# Plasmodium falciparum PFF0160c (Dihydroorotate dehydrogenase (quinone), mitochondrial) [Q08210]

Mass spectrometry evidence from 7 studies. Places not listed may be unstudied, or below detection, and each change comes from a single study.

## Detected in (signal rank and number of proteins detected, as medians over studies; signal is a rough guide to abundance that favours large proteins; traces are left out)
- cultured cells — #690 of 3800 (2 studies, 460 to 910)
- gametocytes — #830 of 3300 (2 studies, 550 to 1100)
- asexual blood stage (Plasmodium falciparum with Homo sapiens) — #1100 of 5900 (1 study)
- stage V gametocytes — #710 of 2300 (1 study)
- ookinetes — #740 of 1400 (1 study)

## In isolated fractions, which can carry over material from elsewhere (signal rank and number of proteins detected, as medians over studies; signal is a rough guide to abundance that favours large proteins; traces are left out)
- gametocytes, 35-45% sucrose fraction — #350 of 1700 (1 study)
- gametocytes, 45-60% sucrose fraction — #480 of 1700 (1 study)